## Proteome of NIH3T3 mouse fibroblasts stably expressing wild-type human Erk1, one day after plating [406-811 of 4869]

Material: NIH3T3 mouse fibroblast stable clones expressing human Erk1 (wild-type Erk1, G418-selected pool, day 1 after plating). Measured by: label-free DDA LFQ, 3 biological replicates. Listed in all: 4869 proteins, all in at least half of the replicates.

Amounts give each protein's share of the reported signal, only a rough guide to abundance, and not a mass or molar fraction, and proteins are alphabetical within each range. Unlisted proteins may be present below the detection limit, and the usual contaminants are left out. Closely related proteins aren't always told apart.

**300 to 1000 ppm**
symbol	description
Abce1	ATP-binding cassette sub-family E member 1
Acadvl	Very long-chain specific acyl-CoA dehydrogenase, mitochondrial
Actr2	Actin-related protein 2
Adsl	Adenylosuccinate lyase
Adss2	Adenylosuccinate synthetase isozyme 2
Ahcyl1	S-adenosylhomocysteine hydrolase-like protein 1
Ahsa1	Activator of 90 kDa heat shock protein ATPase homolog 1
Aimp1	Aminoacyl tRNA synthase complex-interacting multifunctional protein 1
Ak2	Adenylate kinase 2, mitochondrial
Alyref	THO complex subunit 4
Anln	Anillin
Ap2a2	AP-2 complex subunit alpha-2
Aqp1	Aquaporin-1
Arcn1	Coatomer subunit delta
Arpc1b	Actin-related protein 2/3 complex subunit 1B
Arpc3	Actin-related protein 2/3 complex subunit 3
Arpc4	Actin-related protein 2/3 complex subunit 4
Atl3	Atlastin-3
Atp1a1	Sodium/potassium-transporting ATPase subunit alpha-1
Atp5f1c	ATP synthase F(1) complex subunit gamma, mitochondrial
Atp5pb	ATP synthase peripheral stalk subunit b, mitochondrial
Atp5po	ATP synthase peripheral stalk subunit OSCP, mitochondrial
Atp6v1b2	V-type proton ATPase subunit B, brain isoform
Atxn10	Ataxin-10
Blvrb	Flavin reductase (NADPH)
Btf3	Transcription factor BTF3
Capns1	Calpain small subunit 1
Caprin1	Caprin-1
Capzb	F-actin-capping protein subunit beta
Cast	Calpastatin
Cbx3	Chromobox protein homolog 3
Cd109	CD109 antigen
Cdk1	Cyclin-dependent kinase 1
Cdv3	Protein CDV3
Chd2	Chromodomain-helicase-DNA-binding protein 2
Clic4	Chloride intracellular channel protein 4
Cmpk1	UMP-CMP kinase
Cnn2	Calponin-2
Col5a1	Collagen alpha-1(V) chain
Col6a1	Collagen alpha-1(VI) chain
Colgalt1	Procollagen galactosyltransferase 1
Copg1	Coatomer subunit gamma-1
Coro1b	Coronin-1B
Cox4i1	Cytochrome c oxidase subunit 4 isoform 1, mitochondrial
Csde1	Cold shock domain-containing protein E1
Cstb	Cystatin-B
Cycs	Cytochrome c, somatic
Cyp51a1	Lanosterol 14-alpha demethylase
Dclk1	Serine/threonine-protein kinase DCLK1
Ddost	Dolichyl-diphosphooligosaccharide--protein glycosyltransferase 48 kDa subunit
Ddx1	ATP-dependent RNA helicase DDX1
Ddx17	Probable ATP-dependent RNA helicase DDX17
Dhx15	ATP-dependent RNA helicase DHX15
Dld	Dihydrolipoyl dehydrogenase, mitochondrial
Dnmt1	DNA (cytosine-5)-methyltransferase 1
Dstn	Destrin
Eftud2	116 kDa U5 small nuclear ribonucleoprotein component
Ehd1	EH domain-containing protein 1
Eif2s2	Eukaryotic translation initiation factor 2 subunit 2
Eif2s3x/Eif2s3y	Eukaryotic translation initiation factor 2 subunit 3, X-linked
Eif3g	Eukaryotic translation initiation factor 3 subunit G
Eif3h	Eukaryotic translation initiation factor 3 subunit H
Eif3i	Eukaryotic translation initiation factor 3 subunit I
Eif4a3	Eukaryotic initiation factor 4A-III
Eif4g2	Eukaryotic translation initiation factor 4 gamma 2
Eif4h	Eukaryotic translation initiation factor 4H
Elavl1	ELAV-like protein 1
Elob	Elongin-B
Epb41l2	Band 4.1-like protein 2
Fau	Ubiquitin-like FUBI-ribosomal protein eS30 fusion protein
Fbl	rRNA 2'-O-methyltransferase fibrillarin
Fdps	Farnesyl pyrophosphate synthase
Fh	Fumarate hydratase, mitochondrial
Fkbp10	Peptidyl-prolyl cis-trans isomerase FKBP10
Fkbp1a	Peptidyl-prolyl cis-trans isomerase FKBP1A
Fkbp9	Peptidyl-prolyl cis-trans isomerase FKBP9
Flii	Protein flightless-1 homolog
Fth1	Ferritin heavy chain
Ftl1	Ferritin light chain 1
Fubp1	Far upstream element-binding protein 1
Fxr1	RNA-binding protein FXR1
G6pdx	Glucose-6-phosphate 1-dehydrogenase X
Gaa	Lysosomal alpha-glucosidase
Gart	Trifunctional purine biosynthetic protein adenosine-3
Glrx3	Glutaredoxin-3
Gls	Glutaminase kidney isoform, mitochondrial
Gmps	GMP synthase [glutamine-hydrolyzing]
Gpd2	Glycerol-3-phosphate dehydrogenase, mitochondrial
Gstp1/Gstp2	Glutathione S-transferase P 1
H1-0	Histone H1.0
Hadhb	Trifunctional enzyme subunit beta, mitochondrial
Hnrnpc	Heterogeneous nuclear ribonucleoproteins C1/C2
Hsd17b10	3-hydroxyacyl-CoA dehydrogenase type-2
Hspg2	Basement membrane-specific heparan sulfate proteoglycan core protein
Huwe1	E3 ubiquitin-protein ligase HUWE1
Ide	Insulin-degrading enzyme
Idh1	Isocitrate dehydrogenase [NADP] cytoplasmic
Idh3a	Isocitrate dehydrogenase [NAD] subunit alpha, mitochondrial
Igf2bp3	Insulin-like growth factor 2 mRNA-binding protein 3
Ipo9	Importin-9
Itga5	Integrin alpha-5
Itpr3	Inositol 1,4,5-trisphosphate-gated calcium channel ITPR3
Kars1	Lysine--tRNA ligase
Khdrbs1	KH domain-containing, RNA-binding, signal transduction-associated protein 1
Khsrp	Far upstream element-binding protein 2
Kif5b	Kinesin-1 heavy chain
Lamp1	Lysosome-associated membrane glycoprotein 1
Lasp1	LIM and SH3 domain protein 1
Lima1	LIM domain and actin-binding protein 1
Lman1	Protein ERGIC-53
Lonp1	Lon protease homolog, mitochondrial
Macf1	Microtubule-actin cross-linking factor 1, isoforms 1/2/3/4
Marcks	Myristoylated alanine-rich C-kinase substrate
Mat2a	S-adenosylmethionine synthase isoform type-2
Mcm4	DNA replication licensing factor MCM4
Mcm7	DNA replication licensing factor MCM7
Mesd	LRP chaperone MESD
Mki67	Proliferation marker protein Ki-67
Myh14	Myosin-14
Myo1e	Unconventional myosin-Ie
Nasp	Nuclear autoantigenic sperm protein
Ncam1	Neural cell adhesion molecule 1
Nop58	Nucleolar protein 58
Nrdc	Nardilysin
Nsf	Vesicle-fusing ATPase
Nsfl1c	NSFL1 cofactor p47
Oat	Ornithine aminotransferase, mitochondrial
Ogdh	2-oxoglutarate dehydrogenase complex component E1
Ola1	Obg-like ATPase 1
Otub1	Ubiquitin thioesterase OTUB1
P4ha2	Prolyl 4-hydroxylase subunit alpha-2
Pafah1b1	Platelet-activating factor acetylhydrolase IB subunit beta
Pakap	PALM2-AKAP2 fusion protein
Papss2	Bifunctional 3'-phosphoadenosine 5'-phosphosulfate synthase 2
Pck2	Phosphoenolpyruvate carboxykinase [GTP], mitochondrial
Pdia5	Protein disulfide-isomerase A5
Pdlim1	PDZ and LIM domain protein 1
Pdxdc1	Pyridoxal-dependent decarboxylase domain-containing protein 1
Pfas	Phosphoribosylformylglycinamidine synthase
Pfkl	ATP-dependent 6-phosphofructokinase, liver type
Pitpna	Phosphatidylinositol transfer protein alpha isoform
Plaa	Phospholipase A-2-activating protein
Plbd2	Putative phospholipase B-like 2
Plin3	Perilipin-3
Polrmt	DNA-directed RNA polymerase, mitochondrial
Ppa1	Inorganic pyrophosphatase
Prpf19	Pre-mRNA-processing factor 19
Psip1	PC4 and SFRS1-interacting protein
Psma1	Proteasome subunit alpha type-1
Psma2	Proteasome subunit alpha type-2
Psma4	Proteasome subunit alpha type-4
Psma5	Proteasome subunit alpha type-5
Psma6	Proteasome subunit alpha type-6
Psmb1	Proteasome subunit beta type-1
Psmb5	Proteasome subunit beta type-5
Psmb7	Proteasome subunit beta type-7
Psmc1	26S proteasome regulatory subunit 4
Psmc3	26S proteasome regulatory subunit 6A
Psmc5	26S proteasome regulatory subunit 8
Psmc6	26S proteasome regulatory subunit 10B
Psmd6	26S proteasome non-ATPase regulatory subunit 6
Ptges3	Prostaglandin E synthase 3
Ptgis	Prostacyclin synthase
Puf60	Poly(U)-binding-splicing factor PUF60
Pum3	Pumilio homolog 3
Qars1	Glutamine--tRNA ligase
Rab14	Ras-related protein Rab-14
Rab1a	Ras-related protein Rab-1A
Rac1/Rac2/Rac3	Ras-related C3 botulinum toxin substrate 1
Ranbp1	Ran-specific GTPase-activating protein
Ranbp2	E3 SUMO-protein ligase RanBP2
Rangap1	Ran GTPase-activating protein 1
Rbbp7	Histone-binding protein RBBP7
Rbm3	RNA-binding protein 3
Rcc2	Protein RCC2
Rcn1	Reticulocalbin-1
Rcn3	Reticulocalbin-3
Rdx	Radixin
Rpl24	Large ribosomal subunit protein eL24
Rpl28	Large ribosomal subunit protein eL28
Rpl30	Large ribosomal subunit protein eL30
Rpl35	Large ribosomal subunit protein uL29
Rpl36	Large ribosomal subunit protein eL36
Rpl9	Large ribosomal subunit protein uL6
Rps23	Small ribosomal subunit protein uS12
Rps24	Small ribosomal subunit protein eS24
Rps26	Small ribosomal subunit protein eS26
Rrm1	Ribonucleoside-diphosphate reductase large subunit
Rsl1d1	Ribosomal L1 domain-containing protein 1
Rtcb	RNA-splicing ligase RtcB homolog
Ruvbl1	RuvB-like 1
Ruvbl2	RuvB-like 2
Sae1	SUMO-activating enzyme subunit 1
Scp2	Sterol carrier protein 2
Scpep1	Retinoid-inducible serine carboxypeptidase
Sdha	Succinate dehydrogenase [ubiquinone] flavoprotein subunit, mitochondrial
Septin11	Septin-11
Septin7	Septin-7
Septin9	Septin-9
Sf3a1	Splicing factor 3A subunit 1
Sf3b3	Splicing factor 3B subunit 3
Sfxn3	Sideroflexin-3
Smc3	Structural maintenance of chromosomes protein 3
Sri	Sorcin
Srm	Spermidine synthase
Srsf1	Serine/arginine-rich splicing factor 1
Srsf2	Serine/arginine-rich splicing factor 2
Ssb	Lupus La protein homolog
Steap3	Metalloreductase STEAP3
Stt3a	Dolichyl-diphosphooligosaccharide--protein glycosyltransferase subunit STT3A
Tardbp	TAR DNA-binding protein 43
Tmem43	Transmembrane protein 43
Tmsb10	Thymosin beta-10
Tnks1bp1	182 kDa tankyrase-1-binding protein
Tpm1	Tropomyosin alpha-1 chain
Tpm3	Tropomyosin alpha-3 chain
Tpr	Nucleoprotein TPR
Trim28	Transcription intermediary factor 1-beta
Tubb6	Tubulin beta-6 chain
Txnl1	Thioredoxin-like protein 1
Ube2n	Ubiquitin-conjugating enzyme E2 N
Umps	Uridine 5'-monophosphate synthase
Upf1	Regulator of nonsense transcripts 1
Uso1	General vesicular transport factor p115
Usp14	Ubiquitin carboxyl-terminal hydrolase 14
Vps35	Vacuolar protein sorting-associated protein 35
Wars1	Tryptophan--tRNA ligase, cytoplasmic
Ywhab	14-3-3 protein beta/alpha
Zyx	Zyxin

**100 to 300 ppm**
symbol	protein_name
Aacs	Acetoacetyl-CoA synthetase
Abcb1b	ATP-dependent translocase ABCB1
Abcf2	ATP-binding cassette sub-family F member 2
Acaca	Acetyl-CoA carboxylase 1
Acadl	Long-chain specific acyl-CoA dehydrogenase, mitochondrial
Acadm	Medium-chain specific acyl-CoA dehydrogenase, mitochondrial
Acot7	Cytosolic acyl coenzyme A thioester hydrolase
Adk	Adenosine kinase
Alad	Delta-aminolevulinic acid dehydratase
Anp32a	Acidic leucine-rich nuclear phosphoprotein 32 family member A
Anp32b	Acidic leucine-rich nuclear phosphoprotein 32 family member B
Anxa7	Annexin A7
Ap1b1	AP-1 complex subunit beta-1
Ap2m1	AP-2 complex subunit mu
Arf4	ADP-ribosylation factor 4
Arl6ip5	PRA1 family protein 3
Atp2b1	Plasma membrane calcium-transporting ATPase 1
Atp6v1e1	V-type proton ATPase subunit E 1
Atxn2l	Ataxin-2-like protein
Bag3	BAG family molecular chaperone regulator 3
Banf1	Barrier-to-autointegration factor
Bcap31	B-cell receptor-associated protein 31
Btf3l4	Transcription factor BTF3 homolog 4
C1qbp	Complement component 1 Q subcomponent-binding protein, mitochondrial
Capza2	F-actin-capping protein subunit alpha-2
Ccdc47	PAT complex subunit CCDC47
Cd9	CD9 antigen
Cdc37	Hsp90 co-chaperone Cdc37
Chd4	Chromodomain-helicase-DNA-binding protein 4
Ckap5	Cytoskeleton-associated protein 5
Cobll1	Cordon-bleu protein-like 1
Col5a2	Collagen alpha-2(V) chain
Col6a2	Collagen alpha-2(VI) chain
Copg2	Coatomer subunit gamma-2
Cops4	COP9 signalosome complex subunit 4
Coro1c	Coronin-1C
Csrp1	Cysteine and glycine-rich protein 1
Ctnna1	Catenin alpha-1
Ctnnd1	Catenin delta-1
Cul1	Cullin-1
Cyb5b	Cytochrome b5 type B
Cyb5r1	NADH-cytochrome b5 reductase 1
Cyc1	Cytochrome c1, heme protein, mitochondrial
Dcps	m7GpppX diphosphatase
Dctn1	Dynactin subunit 1
Dctn2	Dynactin subunit 2
Ddx3x/D1Pas1	ATP-dependent RNA helicase DDX3X
Ddx6	Probable ATP-dependent RNA helicase DDX6
Dlat	Dihydrolipoyllysine-residue acetyltransferase component of pyruvate dehydrogenase complex, mitochondrial
Dlst	Dihydrolipoyllysine-residue succinyltransferase component of 2-oxoglutarate dehydrogenase complex, mitochondrial
Dnaja2	DnaJ homolog subfamily A member 2
Dnajb11	DnaJ homolog subfamily B member 11
Dnm1	Dynamin-1
Dpysl3	Dihydropyrimidinase-related protein 3
Dst	Dystonin
Dync1li1	Cytoplasmic dynein 1 light intermediate chain 1
Eea1	Early endosome antigen 1
Eif1	Eukaryotic translation initiation factor 1
Eif2a	Eukaryotic translation initiation factor 2A
Eif3j2/Eif3j1	Eukaryotic translation initiation factor 3 subunit J-B
Eif3m	Eukaryotic translation initiation factor 3 subunit M
Eif5	Eukaryotic translation initiation factor 5
Eif5b	Eukaryotic translation initiation factor 5B
Ergic1	Endoplasmic reticulum-Golgi intermediate compartment protein 1
Erp44	Endoplasmic reticulum resident protein 44
Etf1	Eukaryotic peptide chain release factor subunit 1
Ewsr1	RNA-binding protein EWS
Ezr	Ezrin
Fam114a1	Protein Noxp20
Farsa	Phenylalanine--tRNA ligase alpha subunit
Farsb	Phenylalanine--tRNA ligase beta subunit
Glg1	Golgi apparatus protein 1
Gps1	COP9 signalosome complex subunit 1
Grpel1	GrpE protein homolog 1, mitochondrial
H1-2	Histone H1.2
Hadh	Hydroxyacyl-coenzyme A dehydrogenase, mitochondrial
Hars1	Histidine--tRNA ligase, cytoplasmic
Hk2	Hexokinase-2
Hmgb2	High mobility group protein B2
Hsd17b12	Very-long-chain 3-oxoacyl-CoA reductase
Hspa4l	Heat shock 70 kDa protein 4L
Itgav	Integrin alpha-V
Lamp2	Lysosome-associated membrane glycoprotein 2
Larp1	La-related protein 1
Lrrfip1	Leucine-rich repeat flightless-interacting protein 1
Map1b	Microtubule-associated protein 1B
Mapre1	Microtubule-associated protein RP/EB family member 1
Mars1	Methionine--tRNA ligase, cytoplasmic
Me1	NADP-dependent malic enzyme
Mogs	Mannosyl-oligosaccharide glucosidase
Mthfd2	Bifunctional methylenetetrahydrofolate dehydrogenase/cyclohydrolase, mitochondrial
Myg1	MYG1 exonuclease
Myl1/Myl3	Myosin light chain 1/3, skeletal muscle isoform
Naa25	N-alpha-acetyltransferase 25, NatB auxiliary subunit
Naca	Nascent polypeptide-associated complex subunit alpha
Nmt1	Glycylpeptide N-tetradecanoyltransferase 1
Nolc1	Nucleolar and coiled-body phosphoprotein 1
Nop2	28S rRNA (cytosine-C(5))-methyltransferase
Npc2	NPC intracellular cholesterol transporter 2
Nsun2	RNA cytosine C(5)-methyltransferase NSUN2
Nup93	Nuclear pore complex protein Nup93
Papss1	Bifunctional 3'-phosphoadenosine 5'-phosphosulfate synthase 1
Park7	Parkinson disease protein 7 homolog
Pdcd11	Protein RRP5 homolog
Pdgfrb	Platelet-derived growth factor receptor beta
Pdhb	Pyruvate dehydrogenase E1 component subunit beta, mitochondrial
Pdxk	Pyridoxal kinase
Pgls	6-phosphogluconolactonase
Pitrm1	Presequence protease, mitochondrial
Pla2g4a	Cytosolic phospholipase A2
Plod1	Procollagen-lysine,2-oxoglutarate 5-dioxygenase 1
Plod3	Multifunctional procollagen lysine hydroxylase and glycosyltransferase LH3
Por	NADPH--cytochrome P450 reductase
Ppfibp1	Liprin-beta-1
Ppid	Peptidyl-prolyl cis-trans isomerase D
Ppp1r7	Protein phosphatase 1 regulatory subunit 7
Prdx3	Thioredoxin-dependent peroxide reductase, mitochondrial
Prkar1a	cAMP-dependent protein kinase type I-alpha regulatory subunit
Prmt1	Protein arginine N-methyltransferase 1
Psma3	Proteasome subunit alpha type-3
Psmb6	Proteasome subunit beta type-6
Psmd14	26S proteasome non-ATPase regulatory subunit 14
Psmd5	26S proteasome non-ATPase regulatory subunit 5
Psmd7	26S proteasome non-ATPase regulatory subunit 7
Psmd8	26S proteasome non-ATPase regulatory subunit 8
Psph	Phosphoserine phosphatase
Ptms	Parathymosin
Ptpn23	Tyrosine-protein phosphatase non-receptor type 23
Rab1b	Ras-related protein Rab-1B
Rai14	Ankycorbin
Raly	RNA-binding protein Raly
Rhoa	Transforming protein RhoA
Rpl32	Large ribosomal subunit protein eL32
Rpl36a	Large ribosomal subunit protein eL42
Rpl38	Large ribosomal subunit protein eL38
Rps15	Small ribosomal subunit protein uS19
Rps27	Small ribosomal subunit protein eS27
Rps27a/Ubb/Ubc	Ubiquitin-ribosomal protein eS31 fusion protein
Sec23a	Protein transport protein Sec23A
Sec61b	Protein transport protein Sec61 subunit beta
Sh3gl1	Endophilin-A2
Sh3kbp1	SH3 domain-containing kinase-binding protein 1
Slk	STE20-like serine/threonine-protein kinase
Smarca5	SWI/SNF-related matrix-associated actin-dependent regulator of chromatin subfamily A member 5
Smc1a	Structural maintenance of chromosomes protein 1A
Smc2	Structural maintenance of chromosomes protein 2
Snrpd1	Small nuclear ribonucleoprotein Sm D1
Snrpd2	Small nuclear ribonucleoprotein Sm D2
Srp68	Signal recognition particle subunit SRP68
Srrm2	Serine/arginine repetitive matrix protein 2
Srsf3	Serine/arginine-rich splicing factor 3
Sub1	Activated RNA polymerase II transcriptional coactivator p15
Suclg2	Succinate--CoA ligase [GDP-forming] subunit beta, mitochondrial
Tcea1	Transcription elongation factor A protein 1
Tfrc	Transferrin receptor protein 1
Thop1	Thimet oligopeptidase
Thrap3	Thyroid hormone receptor-associated protein 3
Tjp2	Tight junction protein 2
Tmed10	Transmembrane emp24 domain-containing protein 10
Tmed2	Transmembrane emp24 domain-containing protein 2
Tmod3	Tropomodulin-3
Top1	DNA topoisomerase 1
Twf1	Twinfilin-1
Txndc12	Thioredoxin domain-containing protein 12
Txnrd1	Thioredoxin reductase 1, cytoplasmic
Uba2	SUMO-activating enzyme subunit 2
Ubap2l	Ubiquitin-associated protein 2-like
Ubr4	E3 ubiquitin-protein ligase UBR4
Ufm1	Ubiquitin-fold modifier 1
Ugp2	UTP--glucose-1-phosphate uridylyltransferase
Uqcrc1	Cytochrome b-c1 complex subunit 1, mitochondrial
Uqcrc2	Cytochrome b-c1 complex subunit 2, mitochondrial
Vapa	Vesicle-associated membrane protein-associated protein A
Vdac3	Non-selective voltage-gated ion channel VDAC3
Xpnpep1	Xaa-Pro aminopeptidase 1
Ybx3	Y-box-binding protein 3
Ywhaq	14-3-3 protein theta